LOC108701130 ((E3-independent) E2 ubiquitin-conjugating enzyme UBE2O isoform X1) in Xenopus laevis

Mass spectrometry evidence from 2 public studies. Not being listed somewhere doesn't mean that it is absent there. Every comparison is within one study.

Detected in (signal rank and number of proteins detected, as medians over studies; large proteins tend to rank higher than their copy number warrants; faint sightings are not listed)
- oocytes [#1000 of 5100 (1 study)]

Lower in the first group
- Xenopus laevis A6-MCI kidney epithelial cells (inducible Multicilin); dexamethasone (72 h) vs not induced: 1.5-fold (n=3)

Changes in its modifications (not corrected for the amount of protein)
- S1199 phosphorylation (A0A8J1LUY0): progesterone-matured Xenopus laevis oocytes injected with HA-TRIM21 mRNA; Gwl depletion vs control antibody, at germinal vesicle breakdown: 4.1-fold lower (n=5)
- S1199 phosphorylation (A0A8J1LUY0): progesterone-matured Xenopus laevis oocytes injected with HA-TRIM21 mRNA; Gwl depletion vs control antibody, 4 h after germinal vesicle breakdown: 9.5-fold lower (n=5)
- S1214 phosphorylation (A0A8J1LUY0): progesterone-matured Xenopus laevis oocytes injected with HA-TRIM21 mRNA; Gwl depletion vs control antibody, 4 h after germinal vesicle breakdown: 4.9-fold higher (n=5)
- S892 phosphorylation (A0A8J1LUY0): progesterone-matured Xenopus laevis oocytes injected with HA-TRIM21 mRNA; Gwl depletion vs control antibody, 4 h after germinal vesicle breakdown: 4-fold higher (n=5)